## Ahy_A07g033407 Peptidase A1 domain-containing protein, Arachis hypogaea [A0A445C9G1]

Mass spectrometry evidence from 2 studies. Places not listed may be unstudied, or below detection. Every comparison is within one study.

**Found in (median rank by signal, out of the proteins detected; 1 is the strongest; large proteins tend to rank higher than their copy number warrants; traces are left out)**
• gynophore: no. 1400 of 5700 (1 study)
• seed: no. 1300 of 3100 (1 study)

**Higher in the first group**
• underground pegs (5 days in soil) vs aerial pegs — gynophores (pegs) of field-grown peanut cultivar Huayu 25 — 2.5× (n=3)